Lipopolysaccharide-binding protein (Lbp), Rattus norvegicus [Q63313]

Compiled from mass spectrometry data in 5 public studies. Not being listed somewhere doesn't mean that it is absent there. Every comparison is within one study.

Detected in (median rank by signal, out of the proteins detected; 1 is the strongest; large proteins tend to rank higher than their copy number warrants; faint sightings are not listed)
- bronchoalveolar lavage fluid | rank 560 of 1100 (1 study)
- liver microtissues | rank 570 of 880 (1 study)
- bone marrow mesenchymal stromal cells | rank 3800 of 7300 (1 study)

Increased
- 3 h after oleic acid vs before treatment — lung tissue of rats — 3x (n=3)
- 6 h after oleic acid vs before treatment — lung tissue of rats — 3.5x (n=3)

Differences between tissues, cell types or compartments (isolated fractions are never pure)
- defect callus with scaffold vs contralateral bone, diabetic rats, 21 days — femoral bone tissue of rats — 1.3x higher (n=4)